# Homo sapiens ST7L, Suppressor of tumorigenicity 7 protein-like

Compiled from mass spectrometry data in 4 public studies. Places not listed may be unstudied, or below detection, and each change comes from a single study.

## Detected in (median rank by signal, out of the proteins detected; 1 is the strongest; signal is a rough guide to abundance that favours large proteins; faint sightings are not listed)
- D283 Med cells [rank 6500 of 9600 (1 study)]

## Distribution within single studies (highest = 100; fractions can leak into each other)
- fractions of HEK293T cells: REEP5-positive ER membrane vesicles 100, microsomes 14, whole 8

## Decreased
- human NCI-H1944 lung adenocarcinoma cells | IFN-γ (48 h) vs no IFN-γ, both with PTP4A1 siRNA | 1.4x (n=3)

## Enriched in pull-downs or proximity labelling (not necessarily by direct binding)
- streptavidin pull-downs from human cells with doxycycline-induced NRAS Q61R expression after 14 days of senescence induction | 673A-Ald probe pull-down vs DMSO no-probe control | quantified only in 673A-Ald probe (n=4)